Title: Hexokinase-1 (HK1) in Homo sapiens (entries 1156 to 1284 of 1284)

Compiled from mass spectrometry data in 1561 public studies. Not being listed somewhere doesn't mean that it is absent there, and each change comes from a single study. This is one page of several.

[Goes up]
- hypoxia vs normoxia, both at pH 6.4, in human SW1222 colorectal cancer cells: 1.8x (n=3)
- oxaliplatin vs untreated, both with scramble siRNA, in human SW620 colorectal cancer cells: 2.5x (n=3)
- oxaliplatin vs untreated, both with OGT knockdown, in human SW620 colorectal cancer cells: 2x (n=3)
- day 90 vs day 60, in intact dorsal forebrain-enriched telencephalic organoids grown from human H9 embryonic stem cells: 1.6x (n=3)
- Semliki Forest virus infection vs mock, in human THP-1 cells: 2.1x (n=4)
- TNF plus cycloheximide (4 h) vs before treatment, in culture supernatant of human THP-1 cells: 2.1x (n=4)
- PMA-differentiated M0 macrophages vs undifferentiated THP-1 monocytes, in PMA-differentiated human THP-1 macrophages vs human THP-1 cells: 6.7x (n=3)
- 100 mM ethanol for 48 h vs untreated, in human VL-17A cells (HepG2 derivative overexpressing alcohol dehydrogenase and CYP2E1): 1.5x (n=5)
- TA shRNA knockdown vs no knockdown, both with doxycycline for 9 days, in human WaGa Merkel cell carcinoma cells: 1.6x (n=3)
- TA shRNA knockdown vs wild type (10 days), in human WaGa Merkel cell carcinoma cells: 1.7x (n=3)

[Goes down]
- long-term zinc treatment vs untreated, in human 22Rv1 prostate cancer cells: 1.8x (n=3)
- 22Rv1 prostate cancer cells vs benign RWPE-1 cells, both in MEM, in human 22Rv1 prostate cancer cells vs human RWPE-1 benign prostate epithelial cells: 5x (n=3)
- SARS-CoV-2 infection vs mock, in primary human brain astrocytes cultured from healthy cortical tissue: 1.3x (n=3)
- HIV-1 and SARS-CoV-2 co-infection vs mock, in primary human brain astrocytes cultured from healthy cortical tissue: 1.4x (n=3)
- EBV infection (2 days) vs uninfected, in primary B cells isolated from human peripheral blood and cultured: 1.5x (n=3)
- EBV infection (4 days) vs uninfected, in primary B cells isolated from human peripheral blood and cultured: 1.8x (n=3)
- EBV infection (7 days) vs uninfected, in primary B cells isolated from human peripheral blood and cultured: 1.8x (n=3)
- EBV infection (14 days) vs uninfected, in primary B cells isolated from human peripheral blood and cultured: 1.7x (n=3)
- EBV infection (28 days) vs uninfected, in primary B cells isolated from human peripheral blood and cultured: 1.9x (n=3)
- 7 days storage vs immediate processing, citrate tube, in large extracellular vesicles isolated from blood plasma of healthy adults: 5.4x (n=3)
- BT-549 triple-negative breast cancer cells vs non-tumorigenic MCF-10A cells, in human BT-549 breast cancer cells vs human MCF-10A breast epithelial cells: 2.7x (n=9)
- embryoid bodies vs iPSCs, in embryoid bodies differentiated from human hi12 iPSCs vs human hi12 induced pluripotent stem cells: 2.1x (n=3)
- embryoid body differentiation vs undifferentiated stem cells, in embryoid bodies differentiated from human H9 embryonic stem cells vs human H9 embryonic stem cells: 1.3x (n=3)
- Barrett's esophagus vs normal esophagus, in esophageal biopsies from humans: 1.8x (n=5)
- PFN1 overexpression vs empty vector, in human NCI-H1299 lung adenocarcinoma cells: 1.7x (n=3)
- day 12 of hepatogenic differentiation vs day 0 undifferentiated, in human induced pluripotent stem cells undergoing hepatogenic differentiation: 2.3x (n=4)
- day 12 of HC3X differentiation vs day 0 undifferentiated, in human induced pluripotent stem cells undergoing hepatogenic differentiation: 2.7x (n=4)
- induced hepatocytes vs iPSCs, both control, in induced hepatocytes differentiated from human iPSCs in culture vs human induced pluripotent stem cells: 2x (n=5)
- iPSC 201B7 vs parental dermal fibroblasts, in human induced pluripotent stem cells 201B7 vs human dermal fibroblasts HDF1388 in culture: 2.2x (n=3)
- JC polyomavirus infection (day 21) vs mock infection, in small extracellular vesicles from the supernatant of human iPSC-derived astrocytes: 1.8x (n=4)
- JC polyomavirus infection (day 28) vs mock infection, in small extracellular vesicles from the supernatant of human iPSC-derived astrocytes: 2.1x (n=4)
- TNFα and IL-1β stimulation (14 days) vs unstimulated, in small extracellular vesicles from the supernatant of human iPSC-derived astrocytes: 4.6x (n=5)
- day 4 of differentiation vs day 0 iPSCs, in human Ff-I01 iPSCs differentiated into hepatocyte-like cells in 2D culture: 1.7x (n=2)
- day 7 of differentiation vs day 0 iPSCs, in human Ff-I01 iPSCs differentiated into hepatocyte-like cells in 2D culture: 1.8x (n=3)
- day 9 of differentiation vs day 0 iPSCs, in human Ff-I01 iPSCs differentiated into hepatocyte-like cells in 2D culture: 2x (n=3)
- day 11 of differentiation vs day 0 iPSCs, in human Ff-I01 iPSCs differentiated into hepatocyte-like cells in 2D culture: 2.7x (n=3); this study has 3 more such comparisons
- basal-out suspension culture vs Matrigel culture, both in differentiation medium for 6 days, in human jejunal enteroids derived from adult stem cells: 4.5x (n=4)
- apical-out suspension culture vs Matrigel culture, both in differentiation medium for 6 days, in human jejunal enteroids derived from adult stem cells: 2.6x (n=4)
- chronic BRAF-inhibitor resistant vs parental, both DMSO-treated, in human K029A melanoma cells: 1.4x (n=3)
- hepatocellular carcinoma vs intrahepatic cholangiocarcinoma on normal liver, in fresh-frozen tumour tissue from patients with liver or bile duct cancers: 2.8x (n=6)
- LNCaP prostate cancer cells vs benign RWPE-1 cells, both in MEM, in human LNCaP prostate cancer cells vs human RWPE-1 benign prostate epithelial cells: 2.3x (n=3)
- MDA-MB-231 triple-negative breast cancer cells vs non-tumorigenic MCF-10A cells, in human MDA-MB-231 breast cancer cells vs human MCF-10A breast epithelial cells: 1.8x (n=9)
- hydroxychloroquine vs water control, in human MIA PaCa-2 pancreatic cancer cells: 2.1x (n=3)
- CAF-induced MDSC vs immature dendritic cells, in monocyte-derived myeloid cells from healthy human blood donors: 1.6x (n=3)
- IGF1 supplementation vs none, day 5 of differentiation, in primary human myotubes differentiated in culture from skeletal muscle myoblasts in serum-free medium: 1.6x (n=4)
- neural progenitor cells vs pluripotent stem cells, in neural progenitor cells differentiated from human induced pluripotent stem cells vs human induced pluripotent stem cells: 2.6x (n=6)
- day 21 neural stem cells vs day 0 iPSCs, in 3D neural stem cell spheroids derived from human SBAD2 iPSCs by neural induction vs human SBAD2 induced pluripotent stem cells: 2.2x (n=5)
- periprosthetic joint infection vs non-infectious arthroplasty failure, in sonicate fluid from arthroplasty components removed at revision surgery from people: 1.9x (n=24)
- 4 days vs 0 min of differentiation, in human pluripotent stem cells differentiating into cerebral organoids: 1.4x (n=4)
- c-Myc overexpression vs immortalized TS cells, in human TIG-3 diploid fibroblasts: 1.6x (n=4)
- TNF plus Smac mimetic plus IDN-6556 (7 h) vs untreated, in culture supernatant of human U937 cells: quantified only in untreated 7h (n=4)

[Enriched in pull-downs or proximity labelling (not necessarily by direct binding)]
- biotin-labelled surface pull-down vs no-biotin control, in surface-biotinylated proteins from immortalized human astrocyte cell line: quantified only in Astro biotin (n=3)
- 3xFLAG-AMBRA1 pull-down vs 3xFLAG alone, both with pevonedistat, in anti-FLAG pull-downs from human BT-12 atypical teratoid rhabdoid tumor cells: quantified only in BT12 AMBRA1 inhibitor (n=5)
- StcE E447D pull-down vs unenriched lysate, in StcE E447D mucin pull-downs from human Capan-2 pancreatic cancer cell lysate vs human Capan-2 pancreatic cancer cell lysate: 18x (n=3)
- nanoparticle set A enrichment vs no nanoparticles, in human cerebrospinal fluid peptides in the flow-through of mixed-mode anion exchange glycopeptide enrichment: 11x (n=2)
- nanoparticle set B enrichment vs no nanoparticles, in human cerebrospinal fluid peptides in the flow-through of mixed-mode anion exchange glycopeptide enrichment: 5.1x (n=2)
- APEX-KCNK3 pull-down vs YFP or empty-vector control, in streptavidin pull-downs of biotinylated proteins from human cells expressing APEX constructs: quantified only in APEX-KCNK3 (n=3)
- wild-type (0 h) CK1α pull-down vs CK1α knockout, in anti-CK1α immunoprecipitates from human cultured cells: 2.4x (n=4)
- wild-type (2 h) CK1α pull-down vs CK1α knockout, in anti-CK1α immunoprecipitates from human cultured cells: 2.4x (n=4)
- x-alk-TA probe with UV vs without UV, in neutravidin pull-downs of clicked probe-labeled proteins from human epithelial cancer cells: 2.3x (n=4)
- HA lysosome IP vs FLAG control IP, both DMSO-treated, in lysosome immunoprecipitates (LysoIP, HA-tagged) from patient-derived glioblastoma stem-like cells vs FLAG-tag control immunoprecipitates from patient-derived glioblastoma stem-like cells: 2.5x (n=4)
- 10 µM P4:30 probe vs DMSO without probe, in streptavidin pull-downs of probe-labeled proteins from HEK293 cell lysate: 2.6x (n=4, technical repeats)
- SLC6A8 wild-type pull-down vs GFP alone, in Strep-Tactin pull-downs from human HEK293 Jump-In cells expressing Strep-HA tagged bait: 17x (n=2)
- FLAG-TOM20 pull-down vs control pull-down, in anti-FLAG pull-downs of mitochondria from human HEK293 Flp-In T-REx cells: 9.4x (n=4)
- active ARL5A (Q70L) bait vs BioID2 alone, in NeutrAvidin pull-downs of biotinylated proteins from human HEK293T cells expressing mitochondria-targeted BioID2 fusions: 2.4x (n=3)
- active ARL5B (Q70L) bait vs BioID2 alone, in NeutrAvidin pull-downs of biotinylated proteins from human HEK293T cells expressing mitochondria-targeted BioID2 fusions: 2.1x (n=3)
- AIFM1-HA pull-down vs mock, in anti-HA pull-downs from human HEK293T AIFM1 knockout cells: quantified only in AIFM1-HA (n=4)
- TOMM22-FLAG pull-down vs empty vector pull-down, in anti-FLAG pull-downs from mitochondria of human HEK293T cells: 4.6x (n=4)
- TOMM22-FLAG pull-down vs empty vector pull-down, both after tBu-PhoX crosslinking, in anti-FLAG pull-downs from mitochondria of human HEK293T cells: 28x (n=5)
- SunTag-tagged PFN1 C71G vs untagged PFN1 C71G, in streptavidin pull-downs from methanol-fixed human HEK293T cells expressing profilin 1 variants, labelled in trans with antibody-APEX2: 2.2x (n=3)
- AFG3L2-His pull-down vs cells without His-tagged bait, in anti-His pull-downs from human HEK293T Flp-In T-REx cells after DSP cross-linking and digitonin lysis: 2.6x (n=4)
- PRICKLE2 miniTurboID vs miniTurboID alone, in streptavidin pull-downs of biotinylated proteins from human HEK293 T-REx cells expressing miniTurboID-V5: 3.1x (n=5)
- PRICKLE3 miniTurboID vs miniTurboID alone, in streptavidin pull-downs of biotinylated proteins from human HEK293 T-REx cells expressing miniTurboID-V5: 3.4x (n=5)
- STAT1-TurboID vs TurboID-GFP, no IFN-α2, in streptavidin pull-downs of biotinylated proteins from human MRC-5/hTERT lung fibroblasts expressing TurboID fusions: 2.3x (n=3)
- STAT1-TurboID vs TurboID-GFP, both with IFN-α2 for 20 min, in streptavidin pull-downs of biotinylated proteins from human MRC-5/hTERT lung fibroblasts expressing TurboID fusions: 2.7x (n=3)
- 673A-Ald probe pull-down vs DMSO no-probe control, in streptavidin pull-downs from human cells with doxycycline-induced NRAS Q61R expression after 14 days of senescence induction: 2.5x (n=4)
- BirA*-KRasG12V pull-down vs BirA* alone, cells on plastic dishes, in streptavidin pull-downs from a human pancreatic cell line (KP4, Suit-2 or h6c7) expressing BirA* constructs: 3.9x (n=3)
- HA-FLAG-CCNF pull-down vs HA-FLAG-TBC1D7 pull-down, in anti-HA pull-downs from human SH-SY5Y cells stably expressing HA-FLAG-tagged proteins: 5.9x (n=3)
- PP-2 probe (5 µM) vs null probe (20 µM), in biotin-azide Neutravidin pull-downs of photo-crosslinked probe-labelled proteins from human SJSA-1 cells: 2.3x (n=4)
- APEX2-ULK1-K46I vs APEX2 alone, both tethered to mitochondria, in APEX2 proximity-labelling streptavidin pull-downs from human U2OS Flp-In T-REx cells expressing mitochondria-anchored FRB-FIS1: 3.1x (n=3)

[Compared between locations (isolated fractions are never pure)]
- late vs early endosomes, infected without amphotericin B, in Homo sapiens A549 cells: 1.8x lower (n=3)
- anion exchange late peak vs early peak, in guanidine-HCl extracts of thoracic aortic aneurysm tissue from patients: 2.4x higher (n=3)
- density fraction 7 (mitochondria-enriched EVs) vs fraction 4 (endo-lysosomal-enriched EVs), in extracellular vesicles isolated by density gradient from postmortem brain tissue of individuals with Alzheimer's disease: 7.5x higher (n=8)
- density fraction 8 vs fraction 1, in extracellular vesicles isolated by density gradient from postmortem brain tissue of individuals with Alzheimer's disease: 17x higher (n=5)
- membrane/organelle fraction vs cytosol, resting cells, in Homo sapiens CD4+ T cells: 3x higher (n=3)
- artery vs adjacent parenchyma, non-demented control, in Homo sapiens: 2.1x lower (n=4)
- isolated cerebral vessels vs bulk cortical tissue, in cortical brain tissue of healthy adult humans: 2.7x lower (n=4)
- cortical plate vs ventricular zone, in microdissected layers of human developing neocortex: 2.4x higher (n=4, technical repeats)
- nucleus vs cytoplasm in mock-infected cells, in Homo sapiens cultured cells: 2.2x higher (n=4)
- exomeres vs extracellular vesicle pellet, 2D culture, in conditioned medium of human DiFi colorectal cancer cells: 9.4x higher (n=3)
- supermeres vs extracellular vesicle pellet, 2D culture, in conditioned medium of human DiFi colorectal cancer cells: 11x higher (n=3)
- dorsal subventricular zone vs cerebral cortex, in formalin-fixed paraffin-embedded mid-gestation human fetal brain tissue (14-16 gestational weeks): 4.2x lower (n=6)
- FOXJ1-positive vs FOXJ1-negative epithelium, in laser-microdissected epithelial cells from human fallopian tube lesions and high-grade serous carcinoma: 1.9x higher (n=25)
- fibroblasts vs embryonic stem cells, in Homo sapiens: 1.6x lower (n=3)
- nuclear vs cytoplasmic fraction, mock-infected, in Homo sapiens foreskin fibroblasts: 3x higher (n=3)
- nuclear fraction vs cytoplasmic fraction, in Homo sapiens HEK293F cells: 1.5x lower (n=4)
- microsomes vs cell lysate, in human HEK293T cells expressing cleavable epitope-tagged REEP5: 1.8x lower (n=3)
- microsomes vs cell lysate, in human HEK293T cells expressing cleavable epitope-tagged SEC61b: 1.7x lower (n=3)
- hepatic stellate cells vs hepatocytes, in Homo sapiens: 61x higher (n=3)
- HepG2 cells vs PH5CH hepatocytes, in Homo sapiens: 5.1x lower (n=3)
- HLE cells vs PH5CH hepatocytes, in Homo sapiens: 2.2x lower (n=3)
- HT-29 cells vs iPSCs, in Homo sapiens: 2.2x lower (n=3)
- hiPS cells vs HEK293 cells, both carrying inducible KRAB-dCas9, in Homo sapiens: 2.2x higher (n=3)
- 30,000 g pellet vs 10,000 g pellet, in extracellular vesicles from conditioned medium of human Jurkat cells: 3.8x lower (n=3)
- 100,000 g pellet vs 10,000 g pellet, in extracellular vesicles from conditioned medium of human Jurkat cells: 3.7x lower (n=3)
- KURAMOCHI vs OVSAHO cells, in Homo sapiens: 2.3x lower (n=6)
- KURAMOCHI vs CAOV3 cells, in Homo sapiens: 2.6x lower (n=6)
- liver sinusoidal endothelial cells vs hepatocytes, in Homo sapiens: 28x higher (n=3)
- MCF-7 vs HEK293 cells, in Homo sapiens: 2.9x higher (n=3)
- MoVes vs small EVs, in extracellular vesicles from human MDA-MB-231 breast cancer cells: 10x higher (n=3)
- monocytes vs CD8+ T cells, in Homo sapiens: 1.5x lower (n=4)
- nucleus vs cytosol, in human neural stem cells: 2.2x lower (n=4)
- hSYN1::dTomato+ neurons vs SOX2::EGFP+ progenitors at day 40, in Homo sapiens: 1.6x higher (n=3)
- hSYN1::dTomato+ neurons vs SOX2::EGFP+ progenitors at day 60, in Homo sapiens: 1.6x higher (n=3)
- hSYN1::dTomato+ neurons vs SOX2::EGFP+ progenitors at day 90, in Homo sapiens: 1.9x higher (n=3)
- hSYN1::dTomato+ neurons vs SOX2::EGFP+ progenitors at day 120, in Homo sapiens: 2.5x higher (n=3)
- islets vs exocrine tissue, non-pregnant, in Homo sapiens: 1.6x lower (n=6)
- PC3 vs 22RV1 cells, both vehicle controls in full medium, in Homo sapiens: 4.4x higher (n=2)
- large EVs vs small EVs, both from non-demented controls, in Homo sapiens prefrontal cortex: 68x higher (n=3, technical repeats)
- RKO cells vs iPSCs, in Homo sapiens: 2x lower (n=3)
- SCC-25 cells vs HSC-6 cells, in Homo sapiens: 4x higher (n=3)
- spinal cord vs cerebral cortex, in formalin-fixed paraffin-embedded mid-gestation human fetal brain tissue (14-16 gestational weeks): 2.3x higher (n=6)
- extracellular vesicles vs whole cell lysate, in Homo sapiens trophectoderm stem cells: 2.8x lower (n=6)
- visceral vs subcutaneous adipose tissue, in Homo sapiens: 1.6x lower (n=32)
- white matter vs cortex in control brain, in laser-microdissected formalin-fixed post-mortem human brain tissue: 2.4x lower (n=3)

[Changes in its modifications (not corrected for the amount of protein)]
- K187 ubiquitylation (GlyGly on lysine) (P19367): atrial fibrillation vs sinus rhythm, in left atrial appendage tissue of patients undergoing cardiac valve surgery: 1.8x higher (n=3)
- K763 acetylation (P19367): MS-275 (3 µM, 24 h) vs untreated, in human HAP1 cells: 1.6x higher (n=3)
- S449 phosphorylation (P19367): 10% serum (10 min) vs untreated, in human cardiac myocytes (HCM) in culture: 2.7x higher (n=4)
- T60 phosphorylation (P19367): 10% serum (10 min) vs untreated, in human cardiac myocytes (HCM) in culture: 3.9x lower (n=4)